== Cytochrome c oxidase assembly protein COX20, mitochondrial (COX20), Homo sapiens (entries 1 to 296 of 593) ==

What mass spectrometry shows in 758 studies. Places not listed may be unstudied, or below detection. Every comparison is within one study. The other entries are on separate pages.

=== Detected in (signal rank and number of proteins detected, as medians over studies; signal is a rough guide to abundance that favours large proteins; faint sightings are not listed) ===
- OV231 cells [rank 320 of 7200 (1 study)]
- PEO1 cells [rank 480 of 6300 (1 study)]
- alveolar type 2 epithelial cells [rank 350 of 2600 (1 study)]
- interventricular septum [rank 540 of 5400 (1 study)]
- germinal vesicle oocytes [rank 590 of 6000 (1 study)]
- 2-cell embryo [rank 660 of 6100 (1 study)]
- jejunal enterocytes [rank 840 of 6200 (1 study)]
- prostate tumor orthograft (Homo sapiens with Mus musculus) [rank 620 of 3000 (1 study)]
- OV81.2 cells [rank 990 of 7200 (1 study)]
- Huh7 cells (Homo sapiens with Dengue virus) [rank 530 of 1800 (1 study)]
- NCI-H23 cells [rank 920 of 5400 (2 studies, 900 to 940)]
- CD4+ CAR-T cells [rank 910 of 5100 (1 study)]
- LS174T cells [rank 1100 of 6000 (1 study)]
- CD8+ CAR-T cells [rank 1100 of 6400 (1 study)]
- ERα-CALUX cells [rank 950 of 4700 (1 study)]
- left ventricle myocardium [rank 740 of 2700 (2 studies, 710 to 780)]
- NUGC-4 cells [rank 690 of 2300 (1 study)]
- amniotic fluid cells [rank 790 of 2700 (1 study)]
- OVCAR-3 cells [rank 1300 of 7300 (3 studies, 910 to 1800)]
- jejunal mucosa [rank 1200 of 6400 (1 study)]
- sperm [rank 980 of 4000 (5 studies, 760 to 1900)]
- jejunal enteroids [rank 1300 of 6700 (1 study)]
- Huh7 cells [rank 1400 of 7000 (12 studies, middle half 1100 to 2900)]
- H441 cells [rank 1400 of 7700 (2 studies, 1200 to 1700)]
- right ventricle myocardium [rank 840 of 2600 (1 study)]
- rectal cancer [rank 1100 of 4000 (1 study)]
- Huh7 cells (Homo sapiens with Poliovirus) [rank 710 of 1800 (1 study)]
- BT40 cells [rank 1200 of 4600 (1 study)]
- H1299 cells [rank 1500 of 7300 (3 studies, 930 to 2000)]
- SK-N-BE(2)-C cells [rank 1200 of 4700 (1 study)]
- colon goblet cells [rank 1400 of 6800 (1 study)]
- prostate cancer organoids [rank 1500 of 7100 (1 study)]
- H4 cells [rank 1300 of 5100 (1 study)]
- A549-ACE2 cells (Homo sapiens with Severe acute respiratory syndrome coronavirus 2) [rank 1300 of 5700 (1 study)]
- right atrial appendage [rank 1100 of 3900 (1 study)]
- KM12SM cells [rank 1500 of 6700 (1 study)]
- Ramos cells [rank 1500 of 6600 (3 studies, 930 to 3500)]
- HT-1080 cells [rank 1500 of 6600 (4 studies, 860 to 3400)]
- C3A cells [rank 1100 of 3400 (1 study)]
- colorectal adenoma [rank 1300 of 5200 (2 studies, 760 to 1900)]
- skin-derived mast cells [rank 1200 of 4100 (1 study)]
- heart [rank 1100 of 3500 (4 studies, 470 to 1700)]
- A549-ACE2 cells [rank 1400 of 5700 (1 study)]
- A549-ACE2 cells (Homo sapiens with Severe acute respiratory syndrome-related coronavirus) [rank 1400 of 5700 (1 study)]
- trophectoderm-like cells [rank 1800 of 8600 (1 study)]
- Panc-1 cells [rank 1500 of 6600 (5 studies, 1000 to 2800)]
- skin organoid epidermis [rank 1600 of 7100 (1 study)]
- microglia [rank 1600 of 7200 (1 study)]
- lung adenocarcinoma cells [rank 1600 of 7100 (2 studies, 1100 to 2100)]
- left ventricle [rank 1400 of 5000 (5 studies, 910 to 2000)]
- HepG2 cells [rank 1600 of 6400 (18 studies, middle half 1400 to 2200)]
- myocardium [rank 1500 of 6000 (1 study)]
- SW480 cells [rank 1600 of 6900 (7 studies, 900 to 3900)]
- SK-MEL-147 cells [rank 1800 of 8000 (1 study)]
- leukemic stem/progenitor cells [rank 1800 of 7800 (1 study)]
- UMRC-2 cells [rank 990 of 2400 (1 study)]
- AGS cells [rank 1500 of 5300 (3 studies, 1200 to 1700)]
- HEL cells [rank 1500 of 5500 (1 study)]
- iPSC-derived cardiomyocytes [rank 1600 of 6000 (5 studies, 1200 to 2100)]
- HL-60 cells [rank 1500 of 5400 (3 studies, 1300 to 3600)]
- cultured cancer cells [rank 1900 of 8300 (1 study)]
- DKFZ-BT40 cells [rank 1600 of 5600 (1 study)]
- A375R cells [rank 1600 of 5600 (1 study)]
- 3D bone model [rank 1200 of 3300 (1 study)]
- adrenal medulla [rank 1000 of 2400 (1 study)]
- iPSC-derived macrophages [rank 1500 of 5300 (3 studies, 920 to 3100)]
- iPSC-derived endothelial cells [rank 1800 of 6700 (1 study)]
- U-87 MG cells [rank 1500 of 5200 (4 studies, 1100 to 2300)]
- Huh7 cells (Homo sapiens with Zika virus) [rank 910 of 1800 (1 study)]
- NCI-H1975 cells [rank 1900 of 7900 (1 study)]
- patient-derived glioblastoma cells [rank 1400 of 4100 (1 study)]
- primary hepatocytes [rank 1600 of 5400 (2 studies)]
- cancer-associated fibroblasts [rank 1800 of 6700 (2 studies, 1600 to 2000)]
- endometrium [rank 1400 of 4000 (1 study)]
- hepatocyte-like cells [rank 1300 of 3300 (1 study)]
- myotubes [rank 1400 of 3700 (2 studies, 990 to 1700)]
- NCI-H2030 cells [rank 1700 of 5600 (2 studies, 930 to 2400)]
- mobilized peripheral blood CD34+ cells [rank 2000 of 8300 (1 study)]
- 1321N1 cells [rank 2300 of 11000 (1 study)]
- diffuse intrinsic pontine glioma cells [rank 1300 of 3300 (1 study)]
- placenta barrier model [rank 1900 of 7000 (1 study)]
- coronary artery endothelial cells [rank 1600 of 4800 (1 study)]
- intestinal organoid monolayers (Homo sapiens with microbial community) [rank 1800 of 6300 (1 study)]
- OPM-2 cells [rank 2100 of 8100 (1 study)]
- BE(2)-C cells [rank 2000 of 7400 (1 study)]
- fibroblasts [rank 1800 of 6100 (2 studies, 1300 to 2300)]
- A1847 cells [rank 1600 of 4400 (1 study)]
- BLM cells [rank 2100 of 7700 (1 study)]
- hepatocytes [rank 1500 of 4300 (6 studies, 1300 to 2500)]
- differentiated neural progenitor cells [rank 1800 of 5900 (1 study)]
- CD4+ T cells [rank 2100 of 7700 (2 studies, 1000 to 3100)]
- MKN45 cells [rank 1200 of 2400 (1 study)]
- cardiac microtissues [rank 1300 of 2800 (1 study)]
- 22Rv1 cells [rank 1700 of 5100 (8 studies, middle half 1300 to 2100)]
- KM12C cells [rank 2000 of 6800 (1 study)]
- A431 cells [rank 2100 of 7900 (3 studies, 1300 to 3600)]
- Huh1 cells [rank 1900 of 5900 (2 studies, 1200 to 2600)]
- pancreatic ductal adenocarcinoma xenograft (Homo sapiens with Mus musculus) [rank 1300 of 2800 (1 study)]
- epithelial cells [rank 1300 of 2900 (1 study)]
- kidney tubules [rank 1800 of 5000 (1 study)]
- heart left ventricle [rank 1600 of 4300 (4 studies, 770 to 3000)]
- SK-MEL-28 cells [rank 2100 of 7000 (2 studies, 1500 to 2700)]
- LNCaP cells [rank 2000 of 6300 (5 studies, 1300 to 2800)]
- MIA PaCa-2 cells [rank 1900 of 5600 (8 studies, middle half 1500 to 3100)]
- induced hepatocytes [rank 1900 of 5900 (1 study)]
- gastric cancer cell lines [rank 2200 of 7500 (1 study)]
- gingival fibroblasts (Homo sapiens with Human alphaherpesvirus 1) [rank 1800 of 5200 (1 study)]
- RH36 cells [rank 1600 of 4300 (1 study)]
- hTERT RPE-1 cells [rank 2000 of 6100 (2 studies, 1300 to 2700)]
- LX-2 cells [rank 2200 of 7300 (2 studies, 1300 to 3000)]
- occipital cortex [rank 1600 of 3800 (1 study)]
- WM239A cells [rank 2200 of 7200 (1 study)]
- NCI-H838 cells [rank 1400 of 3100 (1 study)]
- bile duct [rank 1800 of 4600 (1 study)]
- KM12 cells [rank 2100 of 6700 (1 study)]
- SK-HEP-1 cells [rank 1600 of 3600 (1 study)]
- SW620 cells [rank 2200 of 6800 (3 studies, 1800 to 4000)]
- brain organoids (Homo sapiens with Oropouche virus) [rank 1900 of 5200 (1 study)]
- colon cancer cells [rank 2100 of 6100 (1 study)]
- left atrial appendage [rank 1200 of 2200 (1 study)]
- colon organoids [rank 2300 of 7500 (1 study)]
- T-47D cells [rank 1800 of 4700 (2 studies, 1100 to 2500)]
- iPSC-derived neurons [rank 2300 of 7500 (4 studies, 980 to 4000)]
- HepaRG cells [rank 1300 of 2200 (2 studies, 1200 to 1300)]
- PC-3 cells [rank 2200 of 6600 (8 studies, middle half 1800 to 2500)]
- AML cells [rank 2100 of 6000 (3 studies, 1900 to 3400)]
- liver metastasis [rank 2300 of 7000 (1 study)]
- LM3 cells [rank 2000 of 5300 (1 study)]
- DLD-1 cells [rank 2000 of 5600 (6 studies, 1200 to 2200)]
- hepatic progenitor cells [rank 1600 of 3400 (1 study)]
- monocyte-derived macrophages [rank 2000 of 5700 (6 studies, 770 to 3500)]
- A549 cells [rank 2200 of 6500 (19 studies, middle half 2000 to 3000)]
- left atrium [rank 2000 of 5300 (1 study)]
- HSMM-C3 cells [rank 1700 of 4100 (1 study)]
- RCC4 cells [rank 2200 of 6300 (1 study)]
- parietal cortex [rank 1700 of 3700 (1 study)]
- NCI-H660 cells [rank 2700 of 9500 (1 study)]
- adrenal gland [rank 2200 of 6300 (3 studies, 1100 to 5300)]
- A2780 cells [rank 2400 of 7300 (3 studies, 1600 to 2600)]
- GAMG cells [rank 2300 of 7000 (2 studies, 2000 to 2600)]
- Merkel cell carcinoma xenograft tumor (Homo sapiens with Mus musculus) [rank 2800 of 11000 (1 study)]
- induced neurons [rank 2600 of 8700 (2 studies, 1900 to 3200)]
- enteroids [rank 2200 of 6300 (1 study)]
- HSC-6 cells [rank 1600 of 3200 (1 study)]
- HCT116 cells [rank 2100 of 5600 (28 studies, middle half 1600 to 2600)]
- iPSC-derived midbrain dopaminergic neurons [rank 2300 of 6800 (2 studies, 2000 to 2600)]
- H1975 cells [rank 1500 of 3000 (1 study)]
- oocytes [rank 1200 of 1900 (1 study)]
- THP-1 macrophages [rank 2000 of 4800 (6 studies, 1000 to 2500)]
- neurons [rank 2100 of 5800 (1 study)]
- EBC-1 cells [rank 2400 of 7100 (1 study)]
- patient-derived tumoroids [rank 2300 of 6600 (1 study)]
- LS1034 cells [rank 2500 of 7900 (1 study)]
- A375 cells [rank 2200 of 5900 (12 studies, middle half 1900 to 2800)]
- hepatocyte spheroids [rank 1600 of 3200 (3 studies, 1200 to 2100)]
- HUVEC-CS cells [rank 2200 of 5900 (1 study)]
- cerebellum [rank 1700 of 3700 (3 studies, 800 to 2000)]
- soleus muscle [rank 2200 of 5800 (1 study)]
- endothelial colony forming cells [rank 2600 of 8300 (1 study)]
- MRC-5 cells [rank 1700 of 3500 (1 study)]
- U251 cells [rank 2100 of 5400 (3 studies, 1200 to 2200)]
- MM.1S cells [rank 2300 of 6100 (6 studies, 1400 to 5300)]
- U2OS cells [rank 2200 of 5900 (16 studies, middle half 1600 to 3400)]
- QH cells [rank 1700 of 3500 (1 study)]
- BEAS-2B cells [rank 2100 of 5100 (2 studies, 1300 to 2800)]
- entorhinal cortex [rank 2000 of 4800 (1 study)]
- LN-18 cells [rank 1400 of 2300 (1 study)]
- TT cells [rank 2600 of 8100 (1 study)]
- LS180 cells [rank 3000 of 11000 (1 study)]
- right atrium [rank 2100 of 5200 (2 studies, 2000 to 2200)]
- hepatic stellate cells [rank 2400 of 6400 (1 study)]
- RPTEC/TERT1 cells [rank 1900 of 4000 (1 study)]
- MCF10A cells [rank 2400 of 6800 (6 studies, 1000 to 3700)]
- BT12 cells [rank 1400 of 2400 (1 study)]
- liver [rank 2100 of 4800 (16 studies, middle half 1700 to 2900)]
- K562 cells [rank 2300 of 6200 (15 studies, middle half 1900 to 3000)]
- HMC3 cells [rank 2700 of 8100 (2 studies, 1300 to 4000)]
- iPSC-derived microglia [rank 2100 of 5000 (2 studies, 1400 to 2800)]
- Kasumi-1 cells [rank 2100 of 5200 (2 studies, 1800 to 2500)]
- valve interstitial cells [rank 2600 of 7600 (1 study)]
- OE33 cells [rank 2000 of 4600 (2 studies, 2000 to 2100)]
- cancer cell lines [rank 2500 of 6900 (2 studies, 2300 to 2700)]
- Huh-7 Lunet cells [rank 1600 of 2700 (1 study)]
- skeletal muscle myotubes [rank 1800 of 3600 (1 study)]
- LGG275 astrocytoma cells [rank 2200 of 5300 (1 study)]
- RD cells [rank 2600 of 7700 (2 studies, 2200 to 3100)]
- H460 cells [rank 1600 of 3000 (1 study)]
- PSN1 cells [rank 2800 of 8900 (1 study)]
- peripheral blood mononuclear cells [rank 2300 of 5900 (2 studies, 1900 to 2700)]
- SNU-387 cells [rank 2400 of 6300 (2 studies, 1700 to 3100)]
- OVCAR-8 cells [rank 2400 of 6300 (2 studies, 2100 to 2700)]
- HPAF-II cells [rank 1800 of 3400 (2 studies, 950 to 2600)]
- pancreatic cancer cells [rank 2400 of 6300 (3 studies, 1800 to 2900)]
- occipital artery [rank 2000 of 4200 (1 study)]
- telencephalic organoids [rank 2300 of 5900 (1 study)]
- SW1463 cells [rank 2800 of 8600 (1 study)]
- DU145 cells [rank 2400 of 6200 (2 studies, 2000 to 2800)]
- colorectal tumor [rank 2400 of 6100 (3 studies, 2300 to 2400)]
- double-positive cells [rank 2300 of 5800 (1 study)]
- brainstem [rank 2000 of 4000 (1 study)]
- organotypic epidermis [rank 2500 of 6700 (1 study)]
- Caco-2 cells [rank 2200 of 4900 (4 studies, 1400 to 2500)]
- imBMEP-A cells [rank 1800 of 3500 (1 study)]
- SUM159PT cells [rank 2300 of 5400 (2 studies, 2000 to 2600)]
- Caki-2 cells [rank 1800 of 3300 (1 study)]
- T cells [rank 2000 of 4000 (5 studies, 1800 to 3100)]
- MEG-01 cells [rank 2700 of 7300 (2 studies, 2500 to 2900)]
- MCF7 cells [rank 2500 of 6400 (14 studies, middle half 2300 to 3100)]
- RPE1 cells [rank 2000 of 3800 (4 studies, 1800 to 3700)]
- VCaP cells [rank 2500 of 6300 (2 studies, 930 to 4100)]
- pancreatic tumor epithelium [rank 1800 of 3200 (1 study)]
- keratinocytes [rank 2100 of 4300 (3 studies, 2000 to 2200)]
- kidney [rank 2200 of 4800 (2 studies, 2000 to 2400)]
- SKM-1 cells [rank 2500 of 6000 (1 study)]
- kidney cortex [rank 2200 of 4600 (2 studies, 1700 to 2600)]
- SH-SY5Y cells [rank 2800 of 7300 (10 studies, middle half 1700 to 3500)]
- RKO cells [rank 2600 of 6600 (4 studies, 2200 to 2900)]
- trophoblast stem cells [rank 2300 of 5200 (2 studies, 1800 to 2900)]
- cholangiocytes [rank 2800 of 7500 (1 study)]
- induced pluripotent stem cells [rank 2900 of 7800 (14 studies, middle half 1900 to 3300)]
- ECRF24 cells [rank 1900 of 3300 (1 study)]
- pluripotent stem cells [rank 2500 of 5600 (1 study)]
- NT2-D1 cells [rank 2300 of 4800 (1 study)]
- H4 neuroglioma cells [rank 1900 of 3500 (1 study)]
- temporal lobe [rank 2000 of 3800 (1 study)]
- HCT-15 cells [rank 2500 of 5900 (2 studies, 2200 to 2900)]
- granulosa cells [rank 2100 of 4000 (4 studies, 1500 to 2700)]
- SK-MEL-2 cells [rank 2700 of 6600 (1 study)]
- acute myeloid leukemia cells [rank 2200 of 4300 (1 study)]
- SUIT-2 cells [rank 1600 of 2500 (1 study)]
- prostate cancer cells [rank 3000 of 8400 (2 studies, 2400 to 3600)]
- transplanted colon organoids [rank 2300 of 4700 (1 study)]
- CaOV3 cells [rank 2300 of 5000 (1 study)]
- N/TERT-1 keratinocytes [rank 2700 of 6900 (1 study)]
- Panc 10.05 cells [rank 2500 of 5500 (1 study)]
- MDA-MB-231 cells [rank 2300 of 4700 (13 studies, middle half 1700 to 2900)]
- pancreatic cancer cell lines [rank 2000 of 3500 (1 study)]
- bone marrow plasma cells [rank 2400 of 4900 (2 studies, 1300 to 3400)]
- H1944 cells [rank 1700 of 2700 (1 study)]
- synovial fibroblasts [rank 2600 of 6000 (1 study)]
- neural progenitor cells [rank 2900 of 7300 (3 studies, 2800 to 3100)]
- VL-17A cells [rank 2600 of 6100 (1 study)]
- liver sinusoidal endothelial cells [rank 2800 of 6800 (1 study)]
- frontal cortex [rank 2100 of 3900 (2 studies, 1500 to 2700)]
- Huh7 cells (Homo sapiens with Severe acute respiratory syndrome coronavirus 2) [rank 2600 of 5900 (2 studies, 2300 to 2800)]
- OE19 cells [rank 1900 of 3200 (1 study)]
- iPSC-derived midbrain progenitor cells [rank 2800 of 6700 (1 study)]
- AC16 cells [rank 2700 of 6500 (2 studies, 1600 to 3900)]
- THP-1 cells [rank 2500 of 5300 (8 studies, middle half 2200 to 3500)]
- DKFZ-BT66 cells [rank 2600 of 5700 (1 study)]
- SK-BR-3 cells [rank 1900 of 3200 (1 study)]
- paraganglioma [rank 2000 of 3500 (1 study)]
- neural stem cells [rank 3200 of 8400 (2 studies, 2600 to 3700)]
- AsPC-1 cells [rank 2800 of 6700 (1 study)]
- cardiac fibroblasts [rank 2200 of 3900 (1 study)]
- A549 cells (Homo sapiens with Influenza A virus) [rank 2900 of 7100 (4 studies, 2700 to 4000)]
- Capan-2 cells [rank 2400 of 4900 (1 study)]
- astrocytes [rank 2400 of 4800 (2 studies, 1700 to 3100)]
- thoracic aorta [rank 2900 of 6800 (1 study)]
- SU-DIPGXIII cells [rank 1800 of 2600 (1 study)]
- AML blasts [rank 2700 of 5800 (2 studies, 2100 to 3200)]
- brain [rank 2400 of 4900 (2 studies, 1800 to 3100)]
- MDA-MB-468 cells [rank 2200 of 4000 (3 studies, 2200 to 3300)]
- brain microvascular endothelial cells [rank 2600 of 5300 (3 studies, 2200 to 2600)]
- MOLM-13 cells [rank 2800 of 6600 (2 studies, 1200 to 4500)]
- KGN cells [rank 2200 of 4100 (3 studies, 1700 to 2800)]
- HEK293T cells (Homo sapiens with Severe acute respiratory syndrome coronavirus 2) [rank 2600 of 5200 (1 study)]
- Caco-2 cells (Homo sapiens with Severe acute respiratory syndrome coronavirus 2) [rank 2500 of 5100 (4 studies, 2200 to 3200)]
- skin fibroblasts [rank 2400 of 4500 (5 studies, 1500 to 3400)]
- QBI-293 cells [rank 3000 of 7000 (1 study)]
- Calu-3 cells [rank 3100 of 7400 (2 studies, 2800 to 3400)]
- SW48 cells [rank 2100 of 3400 (1 study)]
- AMO-1 cells [rank 2600 of 5300 (1 study)]
- HUVEC [rank 3100 of 7300 (4 studies, 1600 to 4500)]
- ovarian tumor [rank 3100 of 7300 (3 studies, 1800 to 3300)]
- 451Lu cells [rank 2300 of 4000 (1 study)]
- SU.86.86 cells [rank 3200 of 7900 (1 study)]
- glioma stem cells [rank 3400 of 8500 (2 studies, 3200 to 3500)]
- UPMM2 cells [rank 2000 of 3000 (1 study)]
- bone marrow mesenchymal progenitor cells [rank 2100 of 3500 (1 study)]
- Jurkat cells [rank 3100 of 7000 (8 studies, middle half 2200 to 3900)]
- neutrophils [rank 2600 of 5000 (1 study)]
- SNU-423 cells [rank 3000 of 6600 (1 study)]
- colon mucosa [rank 2600 of 4900 (1 study)]
- iPSC-derived dopaminergic neurons [rank 3500 of 8800 (1 study)]
- colorectal cancer organoids [rank 2900 of 6300 (2 studies, 1900 to 4000)]
- KG-1 cells [rank 2900 of 6000 (1 study)]
- intestinal epithelial cell monolayers [rank 2800 of 5500 (1 study)]
- UPMM3 cells [rank 2100 of 3200 (1 study)]
- kidney endothelial cells [rank 3400 of 8500 (1 study)]
- iPSC-derived astrocytes [rank 3100 of 6800 (4 studies, 850 to 4300)]
- HaCaT cells [rank 2900 of 6200 (4 studies, 640 to 4200)]
- HPAC cells [rank 2900 of 6100 (1 study)]
- macrophages [rank 2300 of 3900 (1 study)]
- cardiac organoids [rank 2700 of 5200 (2 studies, 1700 to 3700)]
- proximal tubular epithelial cells [rank 3000 of 6400 (1 study)]